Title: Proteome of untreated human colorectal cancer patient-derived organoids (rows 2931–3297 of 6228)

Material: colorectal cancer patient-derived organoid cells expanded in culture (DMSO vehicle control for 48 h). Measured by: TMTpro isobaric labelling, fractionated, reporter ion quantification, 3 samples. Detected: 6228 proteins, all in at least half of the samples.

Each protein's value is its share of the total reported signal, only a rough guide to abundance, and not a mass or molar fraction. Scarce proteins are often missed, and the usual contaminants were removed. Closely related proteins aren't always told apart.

- YTHDF1, YTH domain-containing family protein 1 [Q9BYJ9] | 76 ppm
- SPEN, Msx2-interacting protein [Q96T58] | 76 ppm
- RALB, Ras-related protein Ral-B [P11234] | 76 ppm
- ARMC1, Armadillo repeat-containing protein 1 [Q9NVT9] | 76 ppm
- CFDP1, Craniofacial development protein 1 [Q9UEE9] | 76 ppm
- SMARCA2, SWI/SNF-related matrix-associated actin-dependent regulator of chromatin subfamily A member 2 [P51531] | 76 ppm
- METTL26, Methyltransferase-like 26 [Q96S19] | 76 ppm
- MRPS6, Small ribosomal subunit protein bS6m [P82932] | 75 ppm
- THOC3, THO complex subunit 3 [Q96J01] | 75 ppm
- ECT2, Protein ECT2 [Q9H8V3] | 75 ppm
- DECR2, Peroxisomal 2,4-dienoyl-CoA reductase [(3E)-enoyl-CoA-producing] [Q9NUI1] | 75 ppm
- ANKZF1, tRNA endonuclease ANKZF1 [Q9H8Y5] | 75 ppm
- SCYL1, N-terminal kinase-like protein [Q96KG9] | 75 ppm
- DCUN1D1, DCN1-like protein 1 [Q96GG9] | 75 ppm
- TAX1BP1, Tax1-binding protein 1 [Q86VP1] | 75 ppm
- TBC1D2, TBC1 domain family member 2A [Q9BYX2] | 75 ppm
- ADAM17, Disintegrin and metalloproteinase domain-containing protein 17 [P78536] | 75 ppm
- NEK9, Serine/threonine-protein kinase Nek9 [Q8TD19] | 75 ppm
- TPM3, Tropomyosin alpha-3 chain [P06753] | 75 ppm
- CCDC12, Coiled-coil domain-containing protein 12 [Q8WUD4] | 75 ppm
- GGPS1, Geranylgeranyl pyrophosphate synthase [O95749] | 75 ppm
- SRFBP1, Serum response factor-binding protein 1 [Q8NEF9] | 75 ppm
- SRSF7, Serine/arginine-rich splicing factor 7 [Q16629] | 75 ppm
- TRIM21, E3 ubiquitin-protein ligase TRIM21 [P19474] | 75 ppm
- SNX27, Sorting nexin-27 [Q96L92] | 75 ppm
- ADGRE5, Adhesion G protein-coupled receptor E5 [P48960] | 75 ppm
- FIBP, Acidic fibroblast growth factor intracellular-binding protein [O43427] | 75 ppm
- CYB5A, Cytochrome b5 [P00167] | 75 ppm
- FAM169A, Soluble lamin-associated protein of 75 kDa [Q9Y6X4] | 74 ppm
- GTF3C2, General transcription factor 3C polypeptide 2 [Q8WUA4] | 74 ppm
- CFAP298, Cilia- and flagella-associated protein 298 [P57076] | 74 ppm
- GLMN, Glomulin [Q92990] | 74 ppm
- LPCAT1, Lysophosphatidylcholine acyltransferase 1 [Q8NF37] | 74 ppm
- EXOSC8, Exosome complex component RRP43 [Q96B26] | 74 ppm
- AURKA, Aurora kinase A [O14965] | 74 ppm
- GYG1, Glycogenin-1 [P46976] | 74 ppm
- BOLA2, BolA-like protein 2 [Q9H3K6] | 74 ppm
- VPS35L, VPS35 endosomal protein-sorting factor-like [Q7Z3J2] | 74 ppm
- MAPRE2, Microtubule-associated protein RP/EB family member 2 [Q15555] | 74 ppm
- UQCRQ, Cytochrome b-c1 complex subunit 8 [O14949] | 74 ppm
- SHC1, SHC-transforming protein 1 [P29353] | 74 ppm
- NOP53, Ribosome biogenesis protein NOP53 [Q9NZM5] | 74 ppm
- DHX37, Probable ATP-dependent RNA helicase DHX37 [Q8IY37] | 74 ppm
- DDX41, Probable ATP-dependent RNA helicase DDX41 [Q9UJV9] | 74 ppm
- KIAA0319L, Dyslexia-associated protein KIAA0319-like protein [Q8IZA0] | 74 ppm
- SRSF4, Serine/arginine-rich splicing factor 4 [Q08170] | 74 ppm
- ETHE1, Persulfide dioxygenase ETHE1, mitochondrial [O95571] | 74 ppm
- OTULIN, Ubiquitin thioesterase otulin [Q96BN8] | 74 ppm
- NOL10, Nucleolar protein 10 [Q9BSC4] | 74 ppm
- LGALSL, Galectin-related protein [Q3ZCW2] | 74 ppm
- HNMT, Histamine N-methyltransferase [P50135] | 74 ppm
- RHOG, Rho-related GTP-binding protein RhoG [P84095] | 74 ppm
- CHP1, Calcineurin B homologous protein 1 [Q99653] | 74 ppm
- SCD, Stearoyl-CoA desaturase [O00767] | 74 ppm
- THOC6, THO complex subunit 6 [Q86W42] | 74 ppm
- NBN, Nibrin [O60934] | 74 ppm
- NEDD4L, E3 ubiquitin-protein ligase NEDD4-like [Q96PU5] | 74 ppm
- MRPL4, Large ribosomal subunit protein uL4m [Q9BYD3] | 74 ppm
- ARID1B, AT-rich interactive domain-containing protein 1B [Q8NFD5] | 73 ppm
- TIMMDC1, Complex I assembly factor TIMMDC1, mitochondrial [Q9NPL8] | 73 ppm
- MNAT1, CDK-activating kinase assembly factor MAT1 [P51948] | 73 ppm
- STK10, Serine/threonine-protein kinase 10 [O94804] | 73 ppm
- RAVER1, Ribonucleoprotein PTB-binding 1 [Q8IY67] | 73 ppm
- GALNT6, Polypeptide N-acetylgalactosaminyltransferase 6 [Q8NCL4] | 73 ppm
- LETMD1, LETM1 domain-containing protein 1 [Q6P1Q0] | 73 ppm
- WASH2P, WAS protein family homolog 2 [Q6VEQ5] | 73 ppm
- IWS1, Protein IWS1 homolog [Q96ST2] | 73 ppm
- TXNDC9, Thioredoxin domain-containing protein 9 [O14530] | 73 ppm
- OTUD4, OTU domain-containing protein 4 [Q01804] | 73 ppm
- HEATR5B, HEAT repeat-containing protein 5B [Q9P2D3] | 72 ppm
- TOMM6, Mitochondrial import receptor subunit TOM6 homolog [Q96B49] | 72 ppm
- NOB1, RNA-binding protein NOB1 [Q9ULX3] | 72 ppm
- LPCAT3, Lysophospholipid acyltransferase 5 [Q6P1A2] | 72 ppm
- FHOD1, FH1/FH2 domain-containing protein 1 [Q9Y613] | 72 ppm
- RABGGTA, Geranylgeranyl transferase type-2 subunit alpha [Q92696] | 72 ppm
- MBOAT7, Membrane-bound acylglycerophosphatidylinositol O-acyltransferase MBOAT7 [Q96N66] | 72 ppm
- ATAD2, ATPase family AAA domain-containing protein 2 [Q6PL18] | 72 ppm
- COMMD3, COMM domain-containing protein 3 [Q9UBI1] | 72 ppm
- PRKAB1, 5'-AMP-activated protein kinase subunit beta-1 [Q9Y478] | 72 ppm
- GNL3L, Guanine nucleotide-binding protein-like 3-like protein [Q9NVN8] | 72 ppm
- TMEM59, Transmembrane protein 59 [Q9BXS4] | 72 ppm
- STRN4, Striatin-4 [Q9NRL3] | 72 ppm
- TSPAN8, Tetraspanin-8 [P19075] | 72 ppm
- HEATR3, HEAT repeat-containing protein 3 [Q7Z4Q2] | 72 ppm
- DCAF1, DDB1- and CUL4-associated factor 1 [Q9Y4B6] | 72 ppm
- SLC30A1, Proton-coupled zinc antiporter SLC30A1 [Q9Y6M5] | 72 ppm
- RAB11FIP1, Rab11 family-interacting protein 1 [Q6WKZ4] | 72 ppm
- GOSR1, Golgi SNAP receptor complex member 1 [O95249] | 72 ppm
- TMLHE, Trimethyllysine dioxygenase, mitochondrial [Q9NVH6] | 72 ppm
- PARL, Presenilin-associated rhomboid-like protein, mitochondrial [Q9H300] | 72 ppm
- RAB5A, Ras-related protein Rab-5A [P20339] | 72 ppm
- PI4K2A, Phosphatidylinositol 4-kinase type 2-alpha [Q9BTU6] | 72 ppm
- FLNC, Filamin-C [Q14315] | 72 ppm
- ZNF346, Zinc finger protein 346 [Q9UL40] | 72 ppm
- TRIM56, E3 ubiquitin-protein ligase TRIM56 [Q9BRZ2] | 72 ppm
- PRIM2, DNA primase large subunit [P49643] | 72 ppm
- S100A14, Protein S100-A14 [Q9HCY8] | 72 ppm
- RNF214, RING finger protein 214 [Q8ND24] | 72 ppm
- NPM3, Nucleoplasmin-3 [O75607] | 71 ppm
- LIMS1, LIM and senescent cell antigen-like-containing domain protein 1 [P48059] | 71 ppm
- LSM14B, Protein LSM14 homolog B [Q9BX40] | 71 ppm
- SMYD2, N-lysine methyltransferase SMYD2 [Q9NRG4] | 71 ppm
- TTI2, TELO2-interacting protein 2 [Q6NXR4] | 71 ppm
- APOOL, MICOS complex subunit MIC27 [Q6UXV4] | 71 ppm
- SERPINB8, Serpin B8 [P50452] | 71 ppm
- TUT7, Terminal uridylyltransferase 7 [Q5VYS8] | 71 ppm
- SNU13, NHP2-like protein 1 [P55769] | 71 ppm
- QRICH1, Transcriptional regulator QRICH1 [Q2TAL8] | 71 ppm
- COMMD10, COMM domain-containing protein 10 [Q9Y6G5] | 71 ppm
- MAOB, Amine oxidase [flavin-containing] B [P27338] | 71 ppm
- MGAT5, Alpha-1,6-mannosylglycoprotein 6-beta-N-acetylglucosaminyltransferase A [Q09328] | 71 ppm
- WDR5, WD repeat-containing protein 5 [P61964] | 71 ppm
- ETV6, Transcription factor ETV6 [P41212] | 71 ppm
- PHLDB1, Pleckstrin homology-like domain family B member 1 [Q86UU1] | 71 ppm
- ACTR1A, Alpha-centractin [P61163] | 71 ppm
- OSBPL8, Oxysterol-binding protein-related protein 8 [Q9BZF1] | 71 ppm
- AP1G2, AP-1 complex subunit gamma-like 2 [O75843] | 71 ppm
- NUDT19, Acyl-coenzyme A diphosphatase NUDT19 [A8MXV4] | 71 ppm
- FLYWCH2, FLYWCH family member 2 [Q96CP2] | 71 ppm
- NDUFS6, NADH dehydrogenase [ubiquinone] iron-sulfur protein 6, mitochondrial [O75380] | 71 ppm
- PSMB8, Proteasome subunit beta type-8 [P28062] | 71 ppm
- VTI1A, Vesicle transport through interaction with t-SNAREs homolog 1A [Q96AJ9] | 71 ppm
- PPP2CA, Serine/threonine-protein phosphatase 2A catalytic subunit alpha isoform [P67775] | 71 ppm
- PEA15, Astrocytic phosphoprotein PEA-15 [Q15121] | 71 ppm
- BAZ1A, Bromodomain adjacent to zinc finger domain protein 1A [Q9NRL2] | 71 ppm
- RMC1, Regulator of MON1-CCZ1 complex [Q96DM3] | 70 ppm
- HS1BP3, HCLS1-binding protein 3 [Q53T59] | 70 ppm
- SMARCB1, SWI/SNF-related matrix-associated actin-dependent regulator of chromatin subfamily B member 1 [Q12824] | 70 ppm
- BRK1, Protein BRICK1 [Q8WUW1] | 70 ppm
- GCA, Grancalcin [P28676] | 70 ppm
- SRSF5, Serine/arginine-rich splicing factor 5 [Q13243] | 70 ppm
- GALNT4, Polypeptide N-acetylgalactosaminyltransferase 4 [Q8N4A0] | 70 ppm
- LSM7, U6 snRNA-associated Sm-like protein LSm7 [Q9UK45] | 70 ppm
- EP400, E1A-binding protein p400 [Q96L91] | 70 ppm
- HSPA12A, Heat shock 70 kDa protein 12A [O43301] | 70 ppm
- SULT1A4, Sulfotransferase 1A4 [P0DMN0] | 70 ppm
- SLC29A1, Equilibrative nucleoside transporter 1 [Q99808] | 70 ppm
- LSM2, U6 snRNA-associated Sm-like protein LSm2 [Q9Y333] | 70 ppm
- VARS2, Valine--tRNA ligase, mitochondrial [Q5ST30] | 70 ppm
- RER1, Protein RER1 [O15258] | 70 ppm
- SNRPC, U1 small nuclear ribonucleoprotein C [P09234] | 70 ppm
- METTL17, Ribosome assembly protein METTL17, mitochondrial [Q9H7H0] | 70 ppm
- EARS2, Nondiscriminating glutamyl-tRNA synthetase EARS2, mitochondrial [Q5JPH6] | 70 ppm
- ELOA, Elongin-A [Q14241] | 70 ppm
- GSTCD, Glutathione S-transferase C-terminal domain-containing protein [Q8NEC7] | 70 ppm
- DAD1, Dolichyl-diphosphooligosaccharide--protein glycosyltransferase subunit DAD1 [P61803] | 70 ppm
- GALK2, N-acetylgalactosamine kinase [Q01415] | 70 ppm
- MSRA, Mitochondrial peptide methionine sulfoxide reductase [Q9UJ68] | 70 ppm
- DHRS7, Dehydrogenase/reductase SDR family member 7 [Q9Y394] | 70 ppm
- TRIR, Telomerase RNA component interacting RNase [Q9BQ61] | 69 ppm
- QTRT2, Queuine tRNA-ribosyltransferase accessory subunit 2 [Q9H974] | 69 ppm
- MYL6B, Myosin light chain 6B [P14649] | 69 ppm
- PPIE, Peptidyl-prolyl cis-trans isomerase E [Q9UNP9] | 69 ppm
- HNF4A, Hepatocyte nuclear factor 4-alpha [P41235] | 69 ppm
- MRI1, Methylthioribose-1-phosphate isomerase [Q9BV20] | 69 ppm
- AKAP8L, A-kinase anchor protein 8-like [Q9ULX6] | 69 ppm
- ARHGEF2, Rho guanine nucleotide exchange factor 2 [Q92974] | 69 ppm
- PCBD1, Pterin-4-alpha-carbinolamine dehydratase [P61457] | 69 ppm
- CSNK1G3, Casein kinase I isoform gamma-3 [Q9Y6M4] | 69 ppm
- MPG, DNA-3-methyladenine glycosylase [P29372] | 69 ppm
- NKTR, NK-tumor recognition protein [P30414] | 69 ppm
- TRUB1, Pseudouridylate synthase TRUB1 [Q8WWH5] | 69 ppm
- COQ8A, Atypical kinase COQ8A, mitochondrial [Q8NI60] | 69 ppm
- TJP3, Tight junction protein ZO-3 [O95049] | 69 ppm
- GIPC2, PDZ domain-containing protein GIPC2 [Q8TF65] | 69 ppm
- RALGAPA1, Ral GTPase-activating protein subunit alpha-1 [Q6GYQ0] | 69 ppm
- RALGAPB, Ral GTPase-activating protein subunit beta [Q86X10] | 69 ppm
- KIF2C, Kinesin-like protein KIF2C [Q99661] | 69 ppm
- RPRD1A, Regulation of nuclear pre-mRNA domain-containing protein 1A [Q96P16] | 69 ppm
- ZNF706, Zinc finger protein 706 [Q9Y5V0] | 69 ppm
- C1D, Nuclear nucleic acid-binding protein C1D [Q13901] | 69 ppm
- SRP19, Signal recognition particle 19 kDa protein [P09132] | 68 ppm
- APPL1, DCC-interacting protein 13-alpha [Q9UKG1] | 68 ppm
- PM20D2, Xaa-Arg dipeptidase [Q8IYS1] | 68 ppm
- SLC1A4, Neutral amino acid transporter A [P43007] | 68 ppm
- GSN, Gelsolin [P06396] | 68 ppm
- ECE1, Endothelin-converting enzyme 1 [P42892] | 68 ppm
- SLC5A6, Sodium-dependent multivitamin transporter [Q9Y289] | 68 ppm
- ZZEF1, Zinc finger ZZ-type and EF-hand domain-containing protein 1 [O43149] | 68 ppm
- ARFIP2, Arfaptin-2 [P53365] | 68 ppm
- CLDN4, Claudin-4 [O14493] | 68 ppm
- LAMA3, Laminin subunit alpha-3 [Q16787] | 68 ppm
- KALRN, Kalirin [O60229] | 68 ppm
- IPO8, Importin-8 [O15397] | 68 ppm
- MYDGF, Myeloid-derived growth factor [Q969H8] | 68 ppm
- CHMP5, Charged multivesicular body protein 5 [Q9NZZ3] | 68 ppm
- ACTBL2, Beta-actin-like protein 2 [Q562R1] | 68 ppm
- SLC7A5, Large neutral amino acids transporter small subunit 1 [Q01650] | 68 ppm
- ZC3H14, Zinc finger CCCH domain-containing protein 14 [Q6PJT7] | 68 ppm
- VPS16, Vacuolar protein sorting-associated protein 16 homolog [Q9H269] | 68 ppm
- FUNDC2, FUN14 domain-containing protein 2 [Q9BWH2] | 68 ppm
- ITCH, E3 ubiquitin-protein ligase Itchy homolog [Q96J02] | 68 ppm
- PRPS2, Ribose-phosphate pyrophosphokinase 2 [P11908] | 67 ppm
- STK24, Serine/threonine-protein kinase 24 [Q9Y6E0] | 67 ppm
- CLPTM1, Putative lipid scramblase CLPTM1 [O96005] | 67 ppm
- TEAD1, Transcriptional enhancer factor TEF-1 [P28347] | 67 ppm
- CD47, Leukocyte surface antigen CD47 [Q08722] | 67 ppm
- UTP23, rRNA-processing protein UTP23 homolog [Q9BRU9] | 67 ppm
- SH3BGRL3, SH3 domain-binding glutamic acid-rich-like protein 3 [Q9H299] | 67 ppm
- ENDOD1, Endonuclease domain-containing 1 protein [O94919] | 67 ppm
- PAFAH1B2, Platelet-activating factor acetylhydrolase IB subunit alpha2 [P68402] | 67 ppm
- GINS3, DNA replication complex GINS protein PSF3 [Q9BRX5] | 67 ppm
- SF3B4, Splicing factor 3B subunit 4 [Q15427] | 67 ppm
- KLC2, Kinesin light chain 2 [Q9H0B6] | 67 ppm
- ABCC4, ATP-binding cassette sub-family C member 4 [O15439] | 67 ppm
- UQCC2, Ubiquinol-cytochrome c reductase complex assembly factor 2 [Q9BRT2] | 67 ppm
- TARBP2, RISC-loading complex subunit TARBP2 [Q15633] | 67 ppm
- U2AF1, Splicing factor U2AF 35 kDa subunit [Q01081] | 67 ppm
- RPUSD2, Pseudouridylate synthase RPUSD2 [Q8IZ73] | 67 ppm
- VAT1, Synaptic vesicle membrane protein VAT-1 homolog [Q99536] | 67 ppm
- NOSTRIN, Nostrin [Q8IVI9] | 67 ppm
- SFSWAP, Splicing factor, suppressor of white-apricot homolog [Q12872] | 67 ppm
- MKRN2, E3 ubiquitin-protein ligase makorin-2 [Q9H000] | 67 ppm
- SMG1, Serine/threonine-protein kinase SMG1 [Q96Q15] | 67 ppm
- WDR33, pre-mRNA 3' end processing protein WDR33 [Q9C0J8] | 67 ppm
- FAAH, Fatty-acid amide hydrolase 1 [O00519] | 67 ppm
- OXSM, 3-oxoacyl-[acyl-carrier-protein] synthase, mitochondrial [Q9NWU1] | 67 ppm
- PRPF38A, Pre-mRNA-splicing factor 38A [Q8NAV1] | 66 ppm
- PPIL2, RING-type E3 ubiquitin-protein ligase PPIL2 [Q13356] | 66 ppm
- VPS18, Vacuolar protein sorting-associated protein 18 homolog [Q9P253] | 66 ppm
- ERGIC3, Endoplasmic reticulum-Golgi intermediate compartment protein 3 [Q9Y282] | 66 ppm
- DDB2, DNA damage-binding protein 2 [Q92466] | 66 ppm
- ABHD16A, Phosphatidylserine lipase ABHD16A [O95870] | 66 ppm
- PRMT7, Protein arginine N-methyltransferase 7 [Q9NVM4] | 66 ppm
- DHX34, Probable ATP-dependent RNA helicase DHX34 [Q14147] | 66 ppm
- WIPI2, WD repeat domain phosphoinositide-interacting protein 2 [Q9Y4P8] | 66 ppm
- CNNM4, Metal transporter CNNM4 [Q6P4Q7] | 66 ppm
- ENY2, Transcription and mRNA export factor ENY2 [Q9NPA8] | 66 ppm
- HID1, Protein HID1 [Q8IV36] | 66 ppm
- ATP5PF, ATP synthase peripheral stalk subunit F6, mitochondrial [P18859] | 66 ppm
- ZC3H7A, Zinc finger CCCH domain-containing protein 7A [Q8IWR0] | 66 ppm
- ITSN2, Intersectin-2 [Q9NZM3] | 66 ppm
- ATP6V0A2, V-type proton ATPase 116 kDa subunit a 2 [Q9Y487] | 66 ppm
- CC2D1B, Coiled-coil and C2 domain-containing protein 1B [Q5T0F9] | 66 ppm
- MARS2, Methionine--tRNA ligase, mitochondrial [Q96GW9] | 66 ppm
- XPNPEP3, Xaa-Pro aminopeptidase 3 [Q9NQH7] | 66 ppm
- TINAGL1, Tubulointerstitial nephritis antigen-like [Q9GZM7] | 66 ppm
- EXOSC3, Exosome complex component RRP40 [Q9NQT5] | 66 ppm
- EHBP1L1, EH domain-binding protein 1-like protein 1 [Q8N3D4] | 66 ppm
- SSH3, Protein phosphatase Slingshot homolog 3 [Q8TE77] | 66 ppm
- ATAD1, Outer mitochondrial transmembrane helix translocase [Q8NBU5] | 66 ppm
- METTL16, RNA N(6)-adenosine-methyltransferase METTL16 [Q86W50] | 66 ppm
- KIF23, Kinesin-like protein KIF23 [Q02241] | 66 ppm
- JAK1, Tyrosine-protein kinase JAK1 [P23458] | 66 ppm
- JMJD6, Bifunctional arginine demethylase and lysyl-hydroxylase JMJD6 [Q6NYC1] | 66 ppm
- COG5, Conserved oligomeric Golgi complex subunit 5 [Q9UP83] | 65 ppm
- DDX49, Probable ATP-dependent RNA helicase DDX49 [Q9Y6V7] | 65 ppm
- NUBPL, Iron-sulfur cluster transfer protein NUBPL [Q8TB37] | 65 ppm
- OCIAD1, OCIA domain-containing protein 1 [Q9NX40] | 65 ppm
- TRIM32, E3 ubiquitin-protein ligase TRIM32 [Q13049] | 65 ppm
- C1orf50, Uncharacterized protein C1orf50 [Q9BV19] | 65 ppm
- STEAP3, Metalloreductase STEAP3 [Q658P3] | 65 ppm
- CEACAM5, Cell adhesion molecule CEACAM5 [P06731] | 65 ppm
- AFTPH, Aftiphilin [Q6ULP2] | 65 ppm
- C2, Complement C2 [P06681] | 65 ppm
- ACP6, Lysophosphatidic acid phosphatase type 6 [Q9NPH0] | 65 ppm
- UBA5, Ubiquitin-like modifier-activating enzyme 5 [Q9GZZ9] | 65 ppm
- EXD2, Exonuclease 3'-5' domain-containing protein 2 [Q9NVH0] | 65 ppm
- COX15, Heme A synthase COX15 [Q7KZN9] | 65 ppm
- FXN, Frataxin, mitochondrial [Q16595] | 65 ppm
- RBP1, Retinol-binding protein 1 [P09455] | 65 ppm
- UBQLN1, Ubiquilin-1 [Q9UMX0] | 65 ppm
- KNTC1, Kinetochore-associated protein 1 [P50748] | 65 ppm
- PRC1, Protein regulator of cytokinesis 1 [O43663] | 65 ppm
- RIDA, 2-iminobutanoate/2-iminopropanoate deaminase [P52758] | 65 ppm
- CD276, CD276 antigen [Q5ZPR3] | 65 ppm
- PAFAH1B3, Platelet-activating factor acetylhydrolase IB subunit alpha1 [Q15102] | 65 ppm
- ESRP2, Epithelial splicing regulatory protein 2 [Q9H6T0] | 65 ppm
- GSTA1, Glutathione S-transferase A1 [P08263] | 65 ppm
- LMAN2L, VIP36-like protein [Q9H0V9] | 65 ppm
- IRAK1, Interleukin-1 receptor-associated kinase 1 [P51617] | 65 ppm
- MRPL3, Large ribosomal subunit protein uL3m [P09001] | 65 ppm
- B2M, Beta-2-microglobulin [P61769] | 65 ppm
- MBD2, Methyl-CpG-binding domain protein 2 [Q9UBB5] | 65 ppm
- CTDP1, RNA polymerase II subunit A C-terminal domain phosphatase [Q9Y5B0] | 65 ppm
- DDI2, Protein DDI1 homolog 2 [Q5TDH0] | 65 ppm
- DDC, Aromatic-L-amino-acid decarboxylase [P20711] | 65 ppm
- HGD, Homogentisate 1,2-dioxygenase [Q93099] | 65 ppm
- HEATR5A, HEAT repeat-containing protein 5A [Q86XA9] | 65 ppm
- TOR1A, Torsin-1A [O14656] | 65 ppm
- BECN1, Beclin-1 [Q14457] | 64 ppm
- PEX1, Peroxisomal ATPase PEX1 [O43933] | 64 ppm
- POLR2D, DNA-directed RNA polymerase II subunit RPB4 [O15514] | 64 ppm
- RAB3D, Ras-related protein Rab-3D [O95716] | 64 ppm
- SELENOF, Selenoprotein F [O60613] | 64 ppm
- DACH1, Dachshund homolog 1 [Q9UI36] | 64 ppm
- CCDC43, Coiled-coil domain-containing protein 43 [Q96MW1] | 64 ppm
- PSMD10, 26S proteasome non-ATPase regulatory subunit 10 [O75832] | 64 ppm
- HMMR, Hyaluronan mediated motility receptor [O75330] | 64 ppm
- NADK2, NAD kinase 2, mitochondrial [Q4G0N4] | 64 ppm
- MICOS13, MICOS complex subunit MIC13 [Q5XKP0] | 64 ppm
- SAP30BP, SAP30-binding protein [Q9UHR5] | 64 ppm
- POMP, Proteasome maturation protein [Q9Y244] | 64 ppm
- SSR4, Translocon-associated protein subunit delta [P51571] | 64 ppm
- LPCAT4, Lysophospholipid acyltransferase LPCAT4 [Q643R3] | 64 ppm
- MTG2, Mitochondrial ribosome-associated GTPase 2 [Q9H4K7] | 64 ppm
- BACC1, BPTF-associated chromatin complex component 1 [Q8IXM2] | 64 ppm
- ACP1, Low molecular weight phosphotyrosine protein phosphatase [P24666] | 64 ppm
- IQGAP3, Ras GTPase-activating-like protein IQGAP3 [Q86VI3] | 64 ppm
- CNOT3, CCR4-NOT transcription complex subunit 3 [O75175] | 64 ppm
- ADAP1, Arf-GAP with dual PH domain-containing protein 1 [O75689] | 64 ppm
- PPWD1, Peptidylprolyl isomerase domain and WD repeat-containing protein 1 [Q96BP3] | 64 ppm
- MGA, MAX gene-associated protein [Q8IWI9] | 63 ppm
- HPF1, Histone PARylation factor 1 [Q9NWY4] | 63 ppm
- RCL1, RNA 3'-terminal phosphate cyclase-like protein [Q9Y2P8] | 63 ppm
- URB2, Unhealthy ribosome biogenesis protein 2 homolog [Q14146] | 63 ppm
- GTF3C4, General transcription factor 3C polypeptide 4 [Q9UKN8] | 63 ppm
- ZNF687, Zinc finger protein 687 [Q8N1G0] | 63 ppm
- MRPS28, Small ribosomal subunit protein bS1m [Q9Y2Q9] | 63 ppm
- SNRNP40, U5 small nuclear ribonucleoprotein 40 kDa protein [Q96DI7] | 63 ppm
- RANBP10, Ran-binding protein 10 [Q6VN20] | 63 ppm
- LUC7L, Putative RNA-binding protein Luc7-like 1 [Q9NQ29] | 63 ppm
- EEF2K, Eukaryotic elongation factor 2 kinase [O00418] | 63 ppm
- HARS2, Histidine--tRNA ligase, mitochondrial [P49590] | 63 ppm
- ELF3, ETS-related transcription factor Elf-3 [P78545] | 63 ppm
- SPTY2D1, Protein SPT2 homolog [Q68D10] | 63 ppm
- GNPAT, Dihydroxyacetone phosphate acyltransferase [O15228] | 63 ppm
- CALCOCO1, Calcium-binding and coiled-coil domain-containing protein 1 [Q9P1Z2] | 63 ppm
- HSD17B7, 3-keto-steroid reductase/17-beta-hydroxysteroid dehydrogenase 7 [P56937] | 63 ppm
- EIF1, Eukaryotic translation initiation factor 1 [P41567] | 63 ppm
- GSDMA, Gasdermin-A [Q96QA5] | 63 ppm
- CEMIP2, Cell surface hyaluronidase CEMIP2 [Q9UHN6] | 63 ppm
- MRPL16, Large ribosomal subunit protein uL16m [Q9NX20] | 63 ppm
- TRIM29, Tripartite motif-containing protein 29 [Q14134] | 63 ppm
- WDR77, Methylosome protein WDR77 [Q9BQA1] | 63 ppm
- PLCH1, 1-phosphatidylinositol 4,5-bisphosphate phosphodiesterase eta-1 [Q4KWH8] | 62 ppm
- TASOR2, Protein TASOR 2 [Q5VWN6] | 62 ppm
- HLCS, Biotin--protein ligase [P50747] | 62 ppm
- NUBP2, Cytosolic Fe-S cluster assembly factor NUBP2 [Q9Y5Y2] | 62 ppm
- RAP2B, Ras-related protein Rap-2b [P61225] | 62 ppm
- POLA2, DNA polymerase alpha subunit B [Q14181] | 62 ppm
- RBBP7, Histone-binding protein RBBP7 [Q16576] | 62 ppm
- OXA1L, Mitochondrial inner membrane protein OXA1L [Q15070] | 62 ppm
- PPP4C, Serine/threonine-protein phosphatase 4 catalytic subunit [P60510] | 62 ppm
- DUS2, tRNA-dihydrouridine(20) synthase [NAD(P)+]-like [Q9NX74] | 62 ppm
- STK4, Serine/threonine-protein kinase 4 [Q13043] | 62 ppm
- NOP9, Nucleolar protein 9 [Q86U38] | 62 ppm
- RSRC1, Serine/Arginine-related protein 53 [Q96IZ7] | 62 ppm
- ACBD5, Acyl-CoA-binding domain-containing protein 5 [Q5T8D3] | 62 ppm
- CELF1, CUGBP Elav-like family member 1 [Q92879] | 62 ppm
- NFAT5, Nuclear factor of activated T-cells 5 [O94916] | 62 ppm
- DAG1, Dystroglycan 1 [Q14118] | 62 ppm
- GEMIN4, Gem-associated protein 4 [P57678] | 62 ppm
- MACC1, Metastasis-associated in colon cancer protein 1 [Q6ZN28] | 62 ppm
- NHERF2, Na(+)/H(+) exchange regulatory cofactor NHE-RF2 [Q15599] | 62 ppm
- CCZ1B, Vacuolar fusion protein CCZ1 homolog B [P86790] | 62 ppm
- NIPSNAP1, Protein NipSnap homolog 1 [Q9BPW8] | 62 ppm
- VPS33B, Vacuolar protein sorting-associated protein 33B [Q9H267] | 62 ppm
- TMEM97, Sigma intracellular receptor 2 [Q5BJF2] | 62 ppm
- MTHFS, 5-formyltetrahydrofolate cyclo-ligase [P49914] | 62 ppm
- COQ6, Ubiquinone biosynthesis monooxygenase COQ6, mitochondrial [Q9Y2Z9] | 62 ppm
- MMAA, Methylmalonic aciduria type A protein, mitochondrial [Q8IVH4] | 61 ppm
- SP2, Transcription factor Sp2 [Q02086] | 61 ppm
- KIFBP, KIF-binding protein [Q96EK5] | 61 ppm
- ELP3, Elongator complex protein 3 [Q9H9T3] | 61 ppm
- CCDC134, Coiled-coil domain-containing protein 134 [Q9H6E4] | 61 ppm
- GDAP1, Ganglioside-induced differentiation-associated protein 1 [Q8TB36] | 61 ppm
- THOC7, THO complex subunit 7 [Q6I9Y2] | 61 ppm
- PLD1, Phospholipase D1 [Q13393] | 61 ppm
- OFD1, Centriole and centriolar satellite protein OFD1 [O75665] | 61 ppm
- TUBG1, Tubulin gamma-1 chain [P23258] | 61 ppm
- SLC38A10, Solute carrier family 38 member 10 [Q9HBR0] | 61 ppm
- PHYH, Phytanoyl-CoA dioxygenase, peroxisomal [O14832] | 61 ppm
- TXNIP, Thioredoxin-interacting protein [Q9H3M7] | 61 ppm
- NT5DC2, 5'-nucleotidase domain-containing protein 2 [Q9H857] | 61 ppm
- FABP5, Fatty acid-binding protein 5 [Q01469] | 61 ppm
- NOC4L, Nucleolar complex protein 4 homolog [Q9BVI4] | 61 ppm